PP_5055 (Rhodanese domain protein) in Pseudomonas putida [Q88CX5]

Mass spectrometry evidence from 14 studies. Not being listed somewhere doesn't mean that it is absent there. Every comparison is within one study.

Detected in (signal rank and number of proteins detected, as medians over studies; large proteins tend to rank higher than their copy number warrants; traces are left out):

  cultured cells; #780 of 2000 (14 studies, middle half 690 to 900)

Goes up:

  engineered Pseudomonas putida KT2440 strain grown in M9 minimal medium | L-malate added to D-alanine vs D-alanine alone | 2× (n=3)

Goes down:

  Pseudomonas putida KT2440 engineered strain 2595 | 24 h vs 8 h in tubes | 1.7× (n=3)